== Dck – Deoxycytidine kinase in Rattus norvegicus ==

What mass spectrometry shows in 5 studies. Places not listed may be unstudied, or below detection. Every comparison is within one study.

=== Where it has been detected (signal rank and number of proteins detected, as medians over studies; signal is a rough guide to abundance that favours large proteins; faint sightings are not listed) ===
* INS-1E cells  #2300 of 10000 (1 study)
* thymus  #2000 of 3800 (1 study)
* INS-1 832/13 cells  #2000 of 3200 (1 study)
* heart primordium  #3500 of 7200 (1 study)
* primitive heart tube  #4300 of 7100 (1 study)

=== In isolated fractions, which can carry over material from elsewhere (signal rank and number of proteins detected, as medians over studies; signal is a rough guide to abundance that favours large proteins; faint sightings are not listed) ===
* INS-1E cells, cytoplasm  #1100 of 6800 (1 study)

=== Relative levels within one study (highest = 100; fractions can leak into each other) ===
* fractions of INS-1E cells: cytoplasm 100, whole 34, nucleus 3, membranes 2

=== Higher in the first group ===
* 24 h after oleic acid vs before treatment, in lung tissue of rats: 1.8× (n=3)

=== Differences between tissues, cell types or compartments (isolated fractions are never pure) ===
* cytoplasm vs total lysate, in Rattus norvegicus INS-1E cells: 2.3× higher (n=3)
* membrane fraction vs total lysate, in Rattus norvegicus INS-1E cells: 26× lower (n=3)
* nucleus vs total lysate, in Rattus norvegicus INS-1E cells: 12× lower (n=3)